Title: Putative protein-lysine deacylase ABHD14B (abhd14b) in Danio rerio

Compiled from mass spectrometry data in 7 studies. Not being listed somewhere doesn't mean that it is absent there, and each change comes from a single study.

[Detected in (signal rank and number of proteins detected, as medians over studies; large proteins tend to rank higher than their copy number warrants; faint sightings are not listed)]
* PAC2 cells [rank 410 of 6400 (1 study)]
* liver [rank 490 of 5200 (1 study)]
* endothelial cells [rank 770 of 2000 (1 study)]
* atrium [rank 1800 of 5300 (1 study)]
* ventricle [rank 1900 of 5000 (1 study)]
* sperm [rank 1900 of 4700 (1 study)]
* larval trunk [rank 2100 of 5700 (1 study)]
* eye [rank 1700 of 2700 (1 study)]

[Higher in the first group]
* day 28 (late stationary phase) vs day 4 (early exponential phase) [zebrafish PAC2 embryonic cell line cultured cells]: 2× (n=3)
* day 18 (early stationary phase) vs day 7 (mid-exponential phase) [zebrafish PAC2 embryonic cell line cultured cells]: 2× (n=3)